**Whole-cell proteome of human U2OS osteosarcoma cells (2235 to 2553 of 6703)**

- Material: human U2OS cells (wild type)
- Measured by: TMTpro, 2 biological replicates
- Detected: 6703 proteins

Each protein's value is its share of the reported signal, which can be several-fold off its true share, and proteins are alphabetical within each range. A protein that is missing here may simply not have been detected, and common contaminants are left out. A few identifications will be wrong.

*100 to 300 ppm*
Symbol	Accession	Protein name
ABHD14B	Q96IU4	Putative protein-lysine deacylase ABHD14B
ACOX1	Q15067	Peroxisomal acyl-coenzyme A oxidase 1
ALDH1L2	Q3SY69	Mitochondrial 10-formyltetrahydrofolate dehydrogenase
ARMC10	Q8N2F6	Armadillo repeat-containing protein 10
ARMC8	Q8IUR7	Armadillo repeat-containing protein 8
ARMCX3	Q9UH62	Armadillo repeat-containing X-linked protein 3
ATAD1	Q8NBU5	Outer mitochondrial transmembrane helix translocase
ATP2B4	P23634	Plasma membrane calcium-transporting ATPase 4
ATP5IF1	Q9UII2	ATPase inhibitor, mitochondrial
ATP5MJ	P56378	ATP synthase F(0) complex subunit j, mitochondrial
ATP6AP2	O75787	Renin receptor
ATP6V1D	Q9Y5K8	V-type proton ATPase subunit D
ATXN2	Q99700	Ataxin-2
BAG4	O95429	BAG family molecular chaperone regulator 4
BRD4	O60885	Bromodomain-containing protein 4
BRK1	Q8WUW1	Protein BRICK1
CAPG	P40121	Macrophage-capping protein
CCDC134	Q9H6E4	Coiled-coil domain-containing protein 134
CD2BP2	O95400	CD2 antigen cytoplasmic tail-binding protein 2
CD47	Q08722	Leukocyte surface antigen CD47
CD59	P13987	CD59 glycoprotein
CEP131	Q9UPN4	Centrosomal protein of 131 kDa
CHID1	Q9BWS9	Chitinase domain-containing protein 1
CHML	P26374	Rab proteins geranylgeranyltransferase component A 2
CHMP4B	Q9H444	Charged multivesicular body protein 4b
CIAO1	O76071	Probable cytosolic iron-sulfur protein assembly protein CIAO1
CLASP2	O75122	CLIP-associating protein 2
CLPTM1L	Q96KA5	Lipid scramblase CLPTM1L
CLTB	P09497	Clathrin light chain B
CNOT10	Q9H9A5	CCR4-NOT transcription complex subunit 10
COL5A1	P20908	Collagen alpha-1(V) chain
COMMD10	Q9Y6G5	COMM domain-containing protein 10
COPZ1	P61923	Coatomer subunit zeta-1
COX14	Q96I36	Cytochrome c oxidase assembly protein COX14
COX5A	P20674	Cytochrome c oxidase subunit 5A, mitochondrial
CSNK1A1	P48729	Casein kinase I isoform alpha
CTR9	Q6PD62	RNA polymerase-associated protein CTR9 homolog
CWC27	Q6UX04	Spliceosome-associated protein CWC27 homolog
CYFIP2	Q96F07	Cytoplasmic FMR1-interacting protein 2
DBI	P07108	Acyl-CoA-binding protein
DBT	P11182	Lipoamide acyltransferase component of branched-chain alpha-keto acid dehydrogenase complex, mitochondrial
DCAF13	Q9NV06	DDB1- and CUL4-associated factor 13
DCPS	Q96C86	m7GpppX diphosphatase
DCUN1D1	Q96GG9	DCN1-like protein 1
DDT	P30046	D-dopachrome decarboxylase
DDX39A	O00148	ATP-dependent RNA helicase DDX39A
DDX50	Q9BQ39	ATP-dependent RNA helicase DDX50
DERA	Q9Y315	Deoxyribose-phosphate aldolase
DHCR24	Q15392	Delta(24)-sterol reductase
DHFR	P00374	Dihydrofolate reductase
DHX40	Q8IX18	Probable ATP-dependent RNA helicase DHX40
DIMT1	Q9UNQ2	Dimethyladenosine transferase
DMAP1	Q9NPF5	DNA methyltransferase 1-associated protein 1
DNAJC1	Q96KC8	DnaJ homolog subfamily C member 1
DYNLRB1	Q9NP97	Dynein light chain roadblock-type 1
EDC3	Q96F86	Enhancer of mRNA-decapping protein 3
EDF1	O60869	Endothelial differentiation-related factor 1
EHBP1	Q8NDI1	EH domain-binding protein 1
EIF4A2	Q14240	Eukaryotic initiation factor 4A-II
EIF4E	P06730	Eukaryotic translation initiation factor 4E
EXOSC9	Q06265	Exosome complex component RRP45
FAM136A	Q96C01	Protein FAM136A
FASTKD5	Q7L8L6	FAST kinase domain-containing protein 5, mitochondrial
FIP1L1	Q6UN15	Pre-mRNA 3'-end-processing factor FIP1
FIS1	Q9Y3D6	Mitochondrial fission 1 protein
FKBP5	Q13451	Peptidyl-prolyl cis-trans isomerase FKBP5
GABPA	Q06546	GA-binding protein alpha chain
GGCT	O75223	Gamma-glutamylcyclotransferase
GNB2	P62879	Guanine nucleotide-binding protein G(I)/G(S)/G(T) subunit beta-2
GNE	Q9Y223	Bifunctional UDP-N-acetylglucosamine 2-epimerase/N-acetylmannosamine kinase
GPAA1	O43292	GPI-anchor transamidase component GPAA1
H2AC21	Q8IUE6	Histone H2A type 2-B
H3-3A	P84243	Histone H3.3
HDGFL2	Q7Z4V5	Hepatoma-derived growth factor-related protein 2
HEXA	P06865	Beta-hexosaminidase subunit alpha
HIBADH	P31937	3-hydroxyisobutyrate dehydrogenase, mitochondrial
HMMR	O75330	Hyaluronan mediated motility receptor
JPT1	Q9UK76	Jupiter microtubule associated homolog 1
KANK2	Q63ZY3	KN motif and ankyrin repeat domain-containing protein 2
KATNB1	Q9BVA0	Katanin p80 WD40 repeat-containing subunit B1
KIF20A	O95235	Kinesin-like protein KIF20A
KIFC1	Q9BW19	Kinesin-like protein KIFC1
LAMTOR1	Q6IAA8	Ragulator complex protein LAMTOR1
LARP4	Q71RC2	La-related protein 4
LDLRAP1	Q5SW96	Low density lipoprotein receptor adapter protein 1
LGALS3BP	Q08380	Galectin-3-binding protein
LIPA	P38571	Lysosomal acid lipase/cholesteryl ester hydrolase
LLGL1	Q15334	Lethal(2) giant larvae protein homolog 1
LMAN2L	Q9H0V9	VIP36-like protein
LRSAM1	Q6UWE0	E3 ubiquitin-protein ligase LRSAM1
LYPLA2	O95372	Acyl-protein thioesterase 2
MALT1	Q9UDY8	Mucosa-associated lymphoid tissue lymphoma translocation protein 1
MAP2K2	P36507	Dual specificity mitogen-activated protein kinase kinase 2
MB21D2	Q8IYB1	Nucleotidyltransferase MB21D2
MED24	O75448	Mediator of RNA polymerase II transcription subunit 24
METAP2	P50579	Methionine aminopeptidase 2
METTL13	Q8N6R0	eEF1A lysine and N-terminal methyltransferase
METTL14	Q9HCE5	N(6)-adenosine-methyltransferase non-catalytic subunit METTL14
MGAT2	Q10469	Alpha-1,6-mannosyl-glycoprotein 2-beta-N-acetylglucosaminyltransferase
MICOS13	Q5XKP0	MICOS complex subunit MIC13
MICU1	Q9BPX6	Calcium uptake protein 1, mitochondrial
MINPP1	Q9UNW1	Multiple inositol polyphosphate phosphatase 1
MORC2	Q9Y6X9	ATPase MORC2
MRPL13	Q9BYD1	Large ribosomal subunit protein uL13m
MRPL47	Q9HD33	Large ribosomal subunit protein uL29m
MYDGF	Q969H8	Myeloid-derived growth factor
NADK2	Q4G0N4	NAD kinase 2, mitochondrial
NDRG3	Q9UGV2	Protein NDRG3
NDUFA2	O43678	NADH dehydrogenase [ubiquinone] 1 alpha subcomplex subunit 2
NDUFV1	P49821	NADH dehydrogenase [ubiquinone] flavoprotein 1, mitochondrial
NIPSNAP2	O75323	Protein NipSnap homolog 2
NMD3	Q96D46	60S ribosomal export protein NMD3
NOL9	Q5SY16	Polynucleotide 5'-hydroxyl-kinase NOL9
NSD2	O96028	Histone-lysine N-methyltransferase NSD2
NT5DC1	Q5TFE4	5'-nucleotidase domain-containing protein 1
NUDT1	P36639	Oxidized purine nucleoside triphosphate hydrolase
NUP58	Q9BVL2	Nucleoporin p58/p45
OSBPL3	Q9H4L5	Oxysterol-binding protein-related protein 3
OSBPL9	Q96SU4	Oxysterol-binding protein-related protein 9
PBDC1	Q9BVG4	Protein PBDC1
PELO	Q9BRX2	Protein pelota homolog
PEX19	P40855	Peroxisomal biogenesis factor 19
PFKFB2	O60825	6-phosphofructo-2-kinase/fructose-2,6-bisphosphatase 2
PGAM5	Q96HS1	Serine/threonine-protein phosphatase PGAM5, mitochondrial
PGRMC2	O15173	Membrane-associated progesterone receptor component 2
PHIP	Q8WWQ0	PH-interacting protein
PITPNA	Q00169	Phosphatidylinositol transfer protein alpha isoform
PLD3	Q8IV08	5'-3' exonuclease PLD3
PLRG1	O43660	Pleiotropic regulator 1
PNP	P00491	Purine nucleoside phosphorylase
POLA2	Q14181	DNA polymerase alpha subunit B
PPFIA1	Q13136	Liprin-alpha-1
PPIE	Q9UNP9	Peptidyl-prolyl cis-trans isomerase E
PPP2R2A	P63151	Serine/threonine-protein phosphatase 2A 55 kDa regulatory subunit B alpha isoform
PPP4R3A	Q6IN85	Serine/threonine-protein phosphatase 4 regulatory subunit 3A
PRIM2	P49643	DNA primase large subunit
PRMT3	O60678	Protein arginine N-methyltransferase 3
PSMB6	P28072	Proteasome subunit beta type-6
PSPH	P78330	Phosphoserine phosphatase
PTGR1	Q14914	Prostaglandin reductase 1
PTRHD1	Q6GMV3	Putative peptidyl-tRNA hydrolase PTRHD1
RABGAP1	Q9Y3P9	Rab GTPase-activating protein 1
RABL6	Q3YEC7	Rab-like protein 6
RBM10	P98175	RNA-binding protein 10
RBM22	Q9NW64	Pre-mRNA-splicing factor RBM22
RBM8A	Q9Y5S9	RNA-binding protein 8A
RCN3	Q96D15	Reticulocalbin-3
RHOT2	Q8IXI1	Mitochondrial Rho GTPase 2
RIGI	O95786	Antiviral innate immune response receptor RIG-I
RIN1	Q13671	Ras and Rab interactor 1
RNF25	Q96BH1	E3 ubiquitin-protein ligase RNF25
RO60	P10155	RNA-binding protein RO60
RPA3	P35244	Replication protein A 14 kDa subunit
RPL31	P62899	Large ribosomal subunit protein eL31
RPL36	Q9Y3U8	Large ribosomal subunit protein eL36
RRAGC	Q9HB90	Ras-related GTP-binding protein C
SAP18	O00422	Histone deacetylase complex subunit SAP18
SART3	Q15020	Spliceosome associated factor 3, U4/U6 recycling protein
SEPTIN11	Q9NVA2	Septin-11
SGPL1	O95470	Sphingosine-1-phosphate lyase 1
SGTA	O43765	Small glutamine-rich tetratricopeptide repeat-containing protein alpha
SKA3	Q8IX90	Spindle and kinetochore-associated protein 3
SLAIN2	Q9P270	SLAIN motif-containing protein 2
SLC25A10	Q9UBX3	Mitochondrial dicarboxylate carrier
SLC26A2	P50443	Sulfate transporter
SLC2A3	P11169	Solute carrier family 2, facilitated glucose transporter member 3
SMAP	O00193	Small acidic protein
SMARCB1	Q12824	SWI/SNF-related matrix-associated actin-dependent regulator of chromatin subfamily B member 1
SNCA	P37840	Alpha-synuclein
SPECC1	Q5M775	Cytospin-B
SRFBP1	Q8NEF9	Serum response factor-binding protein 1
SRM	P19623	Spermidine synthase
SRPK2	P78362	SRSF protein kinase 2
STAG2	Q8N3U4	Cohesin subunit SA-2
STX18	Q9P2W9	Syntaxin-18
STX7	O15400	Syntaxin-7
SYAP1	Q96A49	Synapse-associated protein 1
TBC1D23	Q9NUY8	TBC1 domain family member 23
TENM3	Q9P273	Teneurin-3
TJAP1	Q5JTD0	Tight junction-associated protein 1
TMED5	Q9Y3A6	Transmembrane emp24 domain-containing protein 5
TMEM120A	Q9BXJ8	Transmembrane protein 120A
TNS3	Q68CZ2	Tensin-3
TPM3	P06753	Tropomyosin alpha-3 chain
TRAPPC11	Q7Z392	Trafficking protein particle complex subunit 11
TST	Q16762	Thiosulfate sulfurtransferase
TTC27	Q6P3X3	Tetratricopeptide repeat protein 27
TTF2	Q9UNY4	Transcription termination factor 2
TXNL4A	P83876	Thioredoxin-like protein 4A
UBAP2	Q5T6F2	Ubiquitin-associated protein 2
UBE2S	Q16763	Ubiquitin-conjugating enzyme E2 S
UBE2V1	Q13404	Ubiquitin-conjugating enzyme E2 variant 1
UBQLN2	Q9UHD9	Ubiquilin-2
UBR2	Q8IWV8	E3 ubiquitin-protein ligase UBR2
USP32	Q8NFA0	Ubiquitin carboxyl-terminal hydrolase 32
UTP11	Q9Y3A2	Probable U3 small nucleolar RNA-associated protein 11
VPS33A	Q96AX1	Vacuolar protein sorting-associated protein 33A
WDFY1	Q8IWB7	WD repeat and FYVE domain-containing protein 1
WDR46	O15213	WD repeat-containing protein 46
WDR48	Q8TAF3	WD repeat-containing protein 48
YBX1	P67809	Y-box-binding protein 1
YEATS4	O95619	YEATS domain-containing protein 4
ZC3H14	Q6PJT7	Zinc finger CCCH domain-containing protein 14
ZWINT	O95229	Outer kinetochore KNL1 complex subunit ZWINT

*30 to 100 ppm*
Gene name	Accession	Name
ABCB10	Q9NRK6	ATP-binding cassette sub-family B member 10, mitochondrial
ADRM1	Q16186	Proteasomal ubiquitin receptor ADRM1
AFG2A	Q8NB90	ATPase family gene 2 protein homolog A
ALG1	Q9BT22	Chitobiosyldiphosphodolichol beta-mannosyltransferase
ARL1	P40616	ADP-ribosylation factor-like protein 1
ARPC5	O15511	Actin-related protein 2/3 complex subunit 5
AXL	P30530	Tyrosine-protein kinase receptor UFO
CAB39	Q9Y376	Calcium-binding protein 39
CAMSAP2	Q08AD1	Calmodulin-regulated spectrin-associated protein 2
CCDC50	Q8IVM0	Coiled-coil domain-containing protein 50
CCDC90B	Q9GZT6	Coiled-coil domain-containing protein 90B, mitochondrial
CCNH	P51946	Cyclin-H
CD81	P60033	CD81 antigen
CGGBP1	Q9UFW8	CGG triplet repeat-binding protein 1
COG6	Q9Y2V7	Conserved oligomeric Golgi complex subunit 6
COMMD3	Q9UBI1	COMM domain-containing protein 3
COX7A2L	O14548	Cytochrome c oxidase subunit 7A2-like, mitochondrial
CRYBG3	Q68DQ2	Very large A-kinase anchor protein
DDHD1	Q8NEL9	Phospholipase DDHD1
DDX19A	Q9NUU7	ATP-dependent RNA helicase DDX19A
DDX41	Q9UJV9	Probable ATP-dependent RNA helicase DDX41
DENND10	Q8TCE6	DENN domain-containing protein 10
DGKA	P23743	Diacylglycerol kinase alpha
DIAPH3	Q9NSV4	Protein diaphanous homolog 3
DNM3	Q9UQ16	Dynamin-3
DPY19L1	Q2PZI1	Protein C-mannosyl-transferase DPY19L1
DTX3L	Q8TDB6	E3 ubiquitin-protein ligase DTX3L
EBNA1BP2	Q99848	Probable rRNA-processing protein EBP2
ECT2	Q9H8V3	Protein ECT2
EHD2	Q9NZN4	EH domain-containing protein 2
ELP3	Q9H9T3	Elongator complex protein 3
ERCC2	P18074	General transcription and DNA repair factor IIH helicase subunit XPD
EXOSC8	Q96B26	Exosome complex component RRP43
FARSA	Q9Y285	Phenylalanine--tRNA ligase alpha subunit
FBXO7	Q9Y3I1	F-box only protein 7
FNBP1	Q96RU3	Formin-binding protein 1
FYTTD1	Q96QD9	UAP56-interacting factor
GCSH	P23434	Glycine cleavage system H protein, mitochondrial
GFM2	Q969S9	Ribosome-releasing factor 2, mitochondrial
GLIPR2	Q9H4G4	Golgi-associated plant pathogenesis-related protein 1
GNL2	Q13823	Nucleolar GTP-binding protein 2
GRWD1	Q9BQ67	Glutamate-rich WD repeat-containing protein 1
GSTZ1	O43708	Maleylacetoacetate isomerase
HMGN2	P05204	Non-histone chromosomal protein HMG-17
HSPBP1	Q9NZL4	Hsp70-binding protein 1
ILKAP	Q9H0C8	Integrin-linked kinase-associated serine/threonine phosphatase 2C
IPO11	Q9UI26	Importin-11
JUND	P17535	Transcription factor JunD
KLHDC4	Q8TBB5	Kelch domain-containing protein 4
LAMP2	P13473	Lysosome-associated membrane glycoprotein 2
LBH	Q53QV2	Protein LBH
LGALSL	Q3ZCW2	Galectin-related protein
LSM14B	Q9BX40	Protein LSM14 homolog B
LSM2	Q9Y333	U6 snRNA-associated Sm-like protein LSm2
MAP4K4	O95819	Mitogen-activated protein kinase kinase kinase kinase 4
MED14	O60244	Mediator of RNA polymerase II transcription subunit 14
MIOS	Q9NXC5	GATOR2 complex protein MIOS
MRPL28	Q13084	Large ribosomal subunit protein bL28m
MRPL50	Q8N5N7	Large ribosomal subunit protein mL50
MRPS15	P82914	Small ribosomal subunit protein uS15m
MRPS23	Q9Y3D9	Small ribosomal subunit protein mS23
MRPS6	P82932	Small ribosomal subunit protein bS6m
NAXE	Q8NCW5	NAD(P)H-hydrate epimerase
NCEH1	Q6PIU2	Neutral cholesterol ester hydrolase 1
NDUFA6	P56556	NADH dehydrogenase [ubiquinone] 1 alpha subcomplex subunit 6
NSUN5	Q96P11	28S rRNA (cytosine-C(5))-methyltransferase
ORC2	Q13416	Origin recognition complex subunit 2
PABPN1	Q86U42	Polyadenylate-binding protein 2
PAXBP1	Q9Y5B6	PAX3- and PAX7-binding protein 1
PCMT1	P22061	Protein-L-isoaspartate(D-aspartate) O-methyltransferase
PDLIM2	Q96JY6	PDZ and LIM domain protein 2
PEX5	P50542	Peroxisomal targeting signal 1 receptor
PHF10	Q8WUB8	PHD finger protein 10
PLS1	Q14651	Plastin-1
PLXND1	Q9Y4D7	Plexin-D1
PMS2	P54278	Mismatch repair endonuclease PMS2
PRDX4	Q13162	Peroxiredoxin-4
PREB	Q9HCU5	Guanine nucleotide-exchange factor SEC12
PSMB4	P28070	Proteasome subunit beta type-4
PYCR2	Q96C36	Pyrroline-5-carboxylate reductase 2
RAB13	P51153	Ras-related protein Rab-13
RBM15	Q96T37	RNA-binding protein 15
RBM19	Q9Y4C8	Probable RNA-binding protein 19
RBM42	Q9BTD8	RNA-binding protein 42
RMDN3	Q96TC7	Regulator of microtubule dynamics protein 3
RPS6KA3	P51812	Ribosomal protein S6 kinase alpha-3
RRP36	Q96EU6	Ribosomal RNA processing protein 36 homolog
SDAD1	Q9NVU7	Protein SDA1 homolog
SEC24B	O95487	Protein transport protein Sec24B
SERPINB6	P35237	Serpin B6
SLC16A1	P53985	Monocarboxylate transporter 1
SLC25A1	P53007	Tricarboxylate transport protein, mitochondrial
SLC4A1AP	Q9BWU0	Kanadaptin
SLFN5	Q08AF3	Schlafen family member 5
SNRPE	P62304	Small nuclear ribonucleoprotein E
SORD	Q00796	Sorbitol dehydrogenase
SRSF11	Q05519	Serine/arginine-rich splicing factor 11
STRN3	Q13033	Striatin-3
SUN1	O94901	SUN domain-containing protein 1
TCAF1	Q9Y4C2	TRPM8 channel-associated factor 1
TOMM7	Q9P0U1	Mitochondrial import receptor subunit TOM7 homolog
TOX4	O94842	TOX high mobility group box family member 4
TRIM3	O75382	Tripartite motif-containing protein 3
TRIOBP	Q9H2D6	TRIO and F-actin-binding protein
TRIP6	Q15654	Thyroid receptor-interacting protein 6
TRMT6	Q9UJA5	tRNA (adenine(58)-N(1))-methyltransferase non-catalytic subunit TRM6
TTC4	O95801	Tetratricopeptide repeat protein 4
UBE2C	O00762	Ubiquitin-conjugating enzyme E2 C
UBR1	Q8IWV7	E3 ubiquitin-protein ligase UBR1
UQCRB	P14927	Cytochrome b-c1 complex subunit 7
VPS4B	O75351	Vacuolar protein sorting-associated protein 4B
WARS2	Q9UGM6	Tryptophan--tRNA ligase, mitochondrial
XPC	Q01831	DNA repair protein complementing XP-C cells
ZCCHC3	Q9NUD5	Zinc finger CCHC domain-containing protein 3
ZNF598	Q86UK7	E3 ubiquitin-protein ligase ZNF598